== 60S ribosomal protein L27a (PADG_05939) in Paracoccidioides brasiliensis ==

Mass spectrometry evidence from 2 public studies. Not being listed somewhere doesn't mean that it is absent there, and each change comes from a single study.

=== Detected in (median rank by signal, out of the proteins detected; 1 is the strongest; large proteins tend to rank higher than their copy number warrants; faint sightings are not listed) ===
* yeast cells | rank 280 of 1200 (1 study)
* cultured cells | rank 390 of 1800 (1 study)

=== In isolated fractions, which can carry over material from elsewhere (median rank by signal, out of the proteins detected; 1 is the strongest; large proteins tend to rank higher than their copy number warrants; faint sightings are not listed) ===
* cultured cells, extracellular vesicles | rank 180 of 660 (1 study)